# Proteins in serum-free conditioned medium from human NCI-H1755 lung adenocarcinoma cells (1 to 253 of 4568)

NCI-H1755 is a human lung adenocarcinoma cell line. The cells were grown in serum-containing RPMI, washed, and then left for 24 hours to condition serum-free RPMI. The medium was collected, cleared of cells and concentrated. Tumour secretomes like this one were tested for their ability to drive endothelial cells toward a mesenchymal phenotype.

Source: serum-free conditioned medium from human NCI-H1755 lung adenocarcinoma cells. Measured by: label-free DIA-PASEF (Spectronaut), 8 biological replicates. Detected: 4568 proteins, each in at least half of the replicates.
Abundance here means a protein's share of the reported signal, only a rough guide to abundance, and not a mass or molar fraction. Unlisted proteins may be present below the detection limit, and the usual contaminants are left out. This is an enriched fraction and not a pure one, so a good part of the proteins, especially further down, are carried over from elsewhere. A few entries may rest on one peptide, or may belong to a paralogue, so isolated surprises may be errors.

1. ACTB – Actin, cytoplasmic 1  2.4%
2. AKR1B1 – Aldo-keto reductase family 1 member B1  1.8%
3. ALDOA – Fructose-bisphosphate aldolase A  1.5%
4. LDHA – L-lactate dehydrogenase A chain  1.5%
5. PKM – Pyruvate kinase PKM  1.4%
6. SPP1 – Osteopontin  1.3%
7. UBB/UBC – Polyubiquitin-B  1.3%
8. TPI1 – Triosephosphate isomerase  1.1%
9. PPIA – Peptidyl-prolyl cis-trans isomerase A  0.89%
10. CFL1 – Cofilin-1  0.88%
11. G6PD – Glucose-6-phosphate 1-dehydrogenase  0.86%
12. EEF1A1 – Elongation factor 1-alpha 1  0.82%
13. HSPE1 – 10 kDa heat shock protein, mitochondrial  0.81%
14. FLNA – Filamin-A  0.81%
15. TXN – Thioredoxin  0.78%
16. S100A6 – Protein S100-A6  0.78%
17. COL1A1 – Collagen alpha-1(I) chain  0.77%
18. VIM – Vimentin  0.73%
19. UCHL1 – Ubiquitin carboxyl-terminal hydrolase isozyme L1  0.72%
20. PGD – 6-phosphogluconate dehydrogenase, decarboxylating  0.71%
21. PRDX1 – Peroxiredoxin-1  0.67%
22. TKT – Transketolase  0.65%
23. AKR1C1 – Aldo-keto reductase family 1 member C1  0.65%
24. HSPA8 – Heat shock cognate 71 kDa protein  0.63%
25. HSP90AB1 – Heat shock protein HSP 90-beta  0.62%
26. NME2 – Nucleoside diphosphate kinase B  0.62%
27. PGK1 – Phosphoglycerate kinase 1  0.56%
28. NQO1 – NAD(P)H dehydrogenase [quinone] 1  0.55%
29. YWHAZ – 14-3-3 protein zeta/delta  0.55%
30. LDHB – L-lactate dehydrogenase B chain  0.53%
31. FN1 – Fibronectin  0.51%
32. LGALS1 – Galectin-1  0.49%
33. MAGEA4 – Melanoma-associated antigen 4  0.48%
34. RAN – GTP-binding nuclear protein Ran  0.48%
35. HSPA1A/HSPA1B – Heat shock 70 kDa protein 1A  0.46%
36. TALDO1 – Transaldolase  0.45%
37. NUCB1 – Nucleobindin-1  0.45%
38. H4C1 – Histone H4  0.44%
39. ANXA1 – Annexin A1  0.41%
40. CLIC1 – Chloride intracellular channel protein 1  0.4%
41. FSCN1 – Fascin  0.39%
42. AKR1B10 – Aldo-keto reductase family 1 member B10  0.39%
43. TUBB4B – Tubulin beta-4B chain  0.38%
44. HNRNPA2B1 – Heterogeneous nuclear ribonucleoproteins A2/B1  0.38%
45. LMNA – Prelamin-A/C  0.37%
46. TAGLN2 – Transgelin-2  0.36%
47. EEF2 – Elongation factor 2  0.35%
48. ECPAS – Proteasome adapter and scaffold protein ECM29  0.35%
49. PEBP1 – Phosphatidylethanolamine-binding protein 1  0.35%
50. ACTBL2 – Beta-actin-like protein 2  0.34%
51. LGALS3BP – Galectin-3-binding protein  0.34%
52. MAP2K1 – Dual specificity mitogen-activated protein kinase kinase 1  0.33%
53. PFN1 – Profilin-1  0.32%
54. SPARC – SPARC  0.31%
55. CTSD – Cathepsin D  0.31%
56. HSP90AA1 – Heat shock protein HSP 90-alpha  0.3%
57. CST3 – Cystatin-C  0.3%
58. H3C1/H3-3A/H3-4/… – Histone H3.1  0.29%
59. PDIA3 – Protein disulfide-isomerase A3  0.29%
60. GPI – Glucose-6-phosphate isomerase  0.29%
61. PRDX6 – Peroxiredoxin-6  0.28%
62. GSTO1 – Glutathione S-transferase omega-1  0.28%
63. PGAM1 – Phosphoglycerate mutase 1  0.27%
64. AMPD3 – AMP deaminase 3  0.27%
65. GDI1 – Rab GDP dissociation inhibitor alpha  0.27%
66. IGFBP4 – Insulin-like growth factor-binding protein 4  0.26%
67. CD44 – CD44 antigen  0.26%
68. ATAD1 – Outer mitochondrial transmembrane helix translocase  0.26%
69. SERPINE1 – Plasminogen activator inhibitor 1  0.25%
70. YWHAG – 14-3-3 protein gamma  0.25%
71. AKR1B15 – Aldo-keto reductase family 1 member B15  0.25%
72. ANXA5 – Annexin A5  0.25%
73. MDH1 – Malate dehydrogenase, cytoplasmic  0.24%
74. RDX – Radixin  0.24%
75. THBS1 – Thrombospondin-1  0.24%
76. ENO1 – Alpha-enolase  0.23%
77. ACTN4 – Alpha-actinin-4  0.23%
78. MDH2 – Malate dehydrogenase, mitochondrial  0.23%
79. TGFBI – Transforming growth factor-beta-induced protein ig-h3  0.22%
80. P4HB – Protein disulfide-isomerase  0.22%
81. YWHAB – 14-3-3 protein beta/alpha  0.21%
82. STMN1 – Stathmin  0.21%
83. IDH1 – Isocitrate dehydrogenase [NADP] cytoplasmic  0.2%
84. SET – Protein SET  0.2%
85. MYL6B – Myosin light chain 6B  0.2%
86. GAPDH – Glyceraldehyde-3-phosphate dehydrogenase  0.2%
87. HSPD1 – 60 kDa heat shock protein, mitochondrial  0.19%
88. YWHAE – 14-3-3 protein epsilon  0.18%
89. PPIB – Peptidyl-prolyl cis-trans isomerase B  0.18%
90. ARPC4 – Actin-related protein 2/3 complex subunit 4  0.18%
91. EIF5A – Eukaryotic translation initiation factor 5A-1  0.18%
92. PAGE2B/PAGE2 – Putative G antigen family E member 3  0.17%
93. HSPA2 – Heat shock-related 70 kDa protein 2  0.17%
94. TIMP1 – Metalloproteinase inhibitor 1  0.17%
95. HINT1 – Adenosine 5'-monophosphoramidase HINT1  0.17%
96. C3 – Complement C3  0.16%
97. MIF – Macrophage migration inhibitory factor  0.16%
98. HNRNPA1 – Heterogeneous nuclear ribonucleoprotein A1  0.16%
99. TMSB4X – Thymosin beta-4  0.16%
100. AGRN – Agrin  0.16%
101. H2AC11/H2AC20/H2AC18/… – Histone H2A type 1  0.16%
102. EEF1G – Elongation factor 1-gamma  0.16%
103. FLNB – Filamin-B  0.16%
104. TPM2 – Tropomyosin beta chain  0.16%
105. VCP – Transitional endoplasmic reticulum ATPase  0.16%
106. HSP90B1 – Endoplasmin  0.16%
107. PLEC – Plectin  0.16%
108. LIMCH1 – LIM and calponin homology domains-containing protein 1  0.15%
109. WDR1 – WD repeat-containing protein 1  0.15%
110. NCL – Nucleolin  0.15%
111. CALM1/CALM2/CALM3 – Calmodulin-1  0.15%
112. COTL1 – Coactosin-like protein  0.15%
113. AXL – Tyrosine-protein kinase receptor UFO  0.15%
114. PSAP – Prosaposin  0.15%
115. HNRNPD – Heterogeneous nuclear ribonucleoprotein D0  0.14%
116. QSOX1 – Sulfhydryl oxidase 1  0.14%
117. TXNRD1 – Thioredoxin reductase 1, cytoplasmic  0.14%
118. ANXA2 – Annexin A2  0.14%
119. C1S – Complement C1s subcomponent  0.14%
120. GOT2 – Aspartate aminotransferase, mitochondrial  0.14%
121. HMGA1 – High mobility group protein HMG-I/HMG-Y  0.14%
122. RACK1 – Small ribosomal subunit protein RACK1  0.14%
123. UBE2L3 – Ubiquitin-conjugating enzyme E2 L3  0.14%
124. TUBB – Tubulin beta chain  0.14%
125. COL6A1 – Collagen alpha-1(VI) chain  0.14%
126. TMSB10 – Thymosin beta-10  0.13%
127. PDIA4 – Protein disulfide-isomerase A4  0.13%
128. HSPA5 – Endoplasmic reticulum chaperone BiP  0.13%
129. AHCY – Adenosylhomocysteinase  0.13%
130. LASP1 – LIM and SH3 domain protein 1  0.13%
131. TIMP2 – Metalloproteinase inhibitor 2  0.13%
132. PTMS – Parathymosin  0.13%
133. ALDOC – Fructose-bisphosphate aldolase C  0.13%
134. TK2 – Thymidine kinase 2, mitochondrial  0.13%
135. TPM4 – Tropomyosin alpha-4 chain  0.13%
136. PRDX2 – Peroxiredoxin-2  0.12%
137. PSMA7 – Proteasome subunit alpha type-7  0.12%
138. SH3BGRL3 – SH3 domain-binding glutamic acid-rich-like protein 3  0.12%
139. PCNA – Proliferating cell nuclear antigen  0.12%
140. PPARD – Peroxisome proliferator-activated receptor delta  0.12%
141. HNRNPC – Heterogeneous nuclear ribonucleoproteins C1/C2  0.12%
142. PARK7 – Parkinson disease protein 7  0.12%
143. UBA1 – Ubiquitin-like modifier-activating enzyme 1  0.12%
144. TRIP10 – Cdc42-interacting protein 4  0.12%
145. AFAP1 – Actin filament-associated protein 1  0.11%
146. B2M – Beta-2-microglobulin  0.11%
147. GSR – Glutathione reductase, mitochondrial  0.11%
148. MTDH – Protein LYRIC  0.11%
149. MYH9 – Myosin-9  0.11%
150. CSRP1 – Cysteine and glycine-rich protein 1  0.11%
151. H2BC12/H2BC12L/H2BC5/… – Histone H2B type 1-K  0.11%
152. TUBA4B – Tubulin-like protein alpha-4B  0.11%
153. SDF4 – 45 kDa calcium-binding protein  0.11%
154. RAD23B – UV excision repair protein RAD23 homolog B  0.11%
155. CALU – Calumenin  0.11%
156. DSTN – Destrin  0.11%
157. MSN – Moesin  0.11%
158. SOD1 – Superoxide dismutase [Cu-Zn]  0.11%
159. CSTB – Cystatin-B  0.11%
160. AHNAK – Neuroblast differentiation-associated protein AHNAK  0.1%
161. ANP32A – Acidic leucine-rich nuclear phosphoprotein 32 family member A  0.1%
162. ACLY – ATP-citrate synthase  0.1%
163. KRT8 – Keratin, type II cytoskeletal 8  0.1%
164. FSTL1 – Follistatin-related protein 1  0.1%
165. GGH – Gamma-glutamyl hydrolase  0.1%
166. ST13 – Hsc70-interacting protein  0.1%
167. PLTP – Phospholipid transfer protein  0.1%
168. DPYSL2 – Dihydropyrimidinase-related protein 2  0.1%
169. RANBP1 – Ran-specific GTPase-activating protein  0.1%
170. PSMA1 – Proteasome subunit alpha type-1  0.1%
171. EFEMP1 – EGF-containing fibulin-like extracellular matrix protein 1  0.1%
172. GDI2 – Rab GDP dissociation inhibitor beta  0.099%
173. PPIF – Peptidyl-prolyl cis-trans isomerase F, mitochondrial  0.099%
174. SUMO2 – Small ubiquitin-related modifier 2  0.099%
175. EIF4A1 – Eukaryotic initiation factor 4A-I  0.098%
176. LMNB1 – Lamin-B1  0.098%
177. PSMA6 – Proteasome subunit alpha type-6  0.097%
178. FKBP4 – Peptidyl-prolyl cis-trans isomerase FKBP4  0.096%
179. CLSTN1 – Calsyntenin-1  0.096%
180. NEDD8 – Ubiquitin-like protein NEDD8  0.095%
181. CYCS – Cytochrome c  0.093%
182. USP19 – Ubiquitin carboxyl-terminal hydrolase 19  0.093%
183. COL12A1 – Collagen alpha-1(XII) chain  0.093%
184. ACAA2 – 3-ketoacyl-CoA thiolase, mitochondrial  0.092%
185. RPL12 – Large ribosomal subunit protein uL11  0.091%
186. CCDC91 – Coiled-coil domain-containing protein 91  0.09%
187. GPC1 – Glypican-1  0.09%
188. PARVA – Alpha-parvin  0.09%
189. APEX1 – DNA repair nuclease/redox regulator APEX1  0.089%
190. PSMA5 – Proteasome subunit alpha type-5  0.088%
191. EEF1D – Elongation factor 1-delta  0.088%
192. SND1 – Staphylococcal nuclease domain-containing protein 1  0.088%
193. LAMB1 – Laminin subunit beta-1  0.088%
194. PDIA6 – Protein disulfide-isomerase A6  0.087%
195. NKTR – NK-tumor recognition protein  0.087%
196. RPSA – Small ribosomal subunit protein uS2  0.084%
197. PABPC1 – Polyadenylate-binding protein 1  0.084%
198. VCL – Vinculin  0.084%
199. NME1 – Nucleoside diphosphate kinase A  0.084%
200. PRDX3 – Thioredoxin-dependent peroxide reductase, mitochondrial  0.083%
201. ECM1 – Extracellular matrix protein 1  0.083%
202. PAGE5 – P antigen family member 5  0.083%
203. YWHAQ – 14-3-3 protein theta  0.083%
204. PSMA4 – Proteasome subunit alpha type-4  0.083%
205. NUTF2 – Nuclear transport factor 2  0.083%
206. SRGN – Serglycin  0.082%
207. GSTP1 – Glutathione S-transferase P  0.082%
208. MMP2 – 72 kDa type IV collagenase  0.082%
209. ME1 – NADP-dependent malic enzyme  0.081%
210. PTGR1 – Prostaglandin reductase 1  0.081%
211. ADH5 – Alcohol dehydrogenase class-3  0.081%
212. YBX1 – Y-box-binding protein 1  0.08%
213. EIF6 – Eukaryotic translation initiation factor 6  0.08%
214. CNDP2 – Cytosolic non-specific dipeptidase  0.079%
215. ERH – Enhancer of rudimentary homolog  0.079%
216. FUBP1 – Far upstream element-binding protein 1  0.078%
217. TUBA1B – Tubulin alpha-1B chain  0.078%
218. COL5A2 – Collagen alpha-2(V) chain  0.077%
219. KRT18 – Keratin, type I cytoskeletal 18  0.077%
220. PLOD3 – Multifunctional procollagen lysine hydroxylase and glycosyltransferase LH3  0.077%
221. RCN1 – Reticulocalbin-1  0.077%
222. ESD – S-formylglutathione hydrolase  0.076%
223. MAPRE1 – Microtubule-associated protein RP/EB family member 1  0.076%
224. PRMT1 – Protein arginine N-methyltransferase 1  0.075%
225. LMNB2 – Lamin-B2  0.075%
226. ACTA1 – Actin, alpha skeletal muscle  0.075%
227. SERPINE2 – Glia-derived nexin  0.075%
228. BASP1 – Brain acid soluble protein 1  0.075%
229. UGDH – UDP-glucose 6-dehydrogenase  0.074%
230. BLVRA – Biliverdin reductase A  0.074%
231. XRCC6 – X-ray repair cross-complementing protein 6  0.074%
232. ARHGDIA – Rho GDP-dissociation inhibitor 1  0.074%
233. FDPS – Farnesyl pyrophosphate synthase  0.074%
234. NAMPT – Nicotinamide phosphoribosyltransferase  0.073%
235. TPM3 – Tropomyosin alpha-3 chain  0.073%
236. APOE – Apolipoprotein E  0.073%
237. RPL10A – Large ribosomal subunit protein uL1  0.072%
238. CBR1 – Carbonyl reductase [NADPH] 1  0.072%
239. TXNL1 – Thioredoxin-like protein 1  0.071%
240. GANAB – Neutral alpha-glucosidase AB  0.07%
241. AKR1C3 – Aldo-keto reductase family 1 member C3  0.07%
242. RAB11B – Ras-related protein Rab-11B  0.069%
243. HNRNPL – Heterogeneous nuclear ribonucleoprotein L  0.067%
244. PGM1 – Phosphoglucomutase-1  0.067%
245. COL5A1 – Collagen alpha-1(V) chain  0.067%
246. RBMX – RNA-binding motif protein, X chromosome  0.067%
247. CDH2 – Cadherin-2  0.066%
248. HNRNPK – Heterogeneous nuclear ribonucleoprotein K  0.066%
249. NONO – Non-POU domain-containing octamer-binding protein  0.066%
250. SPTBN1 – Spectrin beta chain, non-erythrocytic 1  0.066%
251. PSMB1 – Proteasome subunit beta type-1  0.066%
252. DDX39B – Spliceosome RNA helicase DDX39B  0.065%
253. TGFB2 – Transforming growth factor beta-2 proprotein  0.065%

Osteopontin (SPP1) is one of the most abundant proteins, and collagen I (COL1A1), vimentin, fibronectin and galectin-1 also rank high, which gives this secretome a mesenchymal character. The cancer-testis antigen MAGEA4 and the neuronal deubiquitinase UCHL1 are also prominent. Much of the top of the list is made up of cytosolic glycolytic enzymes and chaperones, likely released from lysed cells or in vesicles.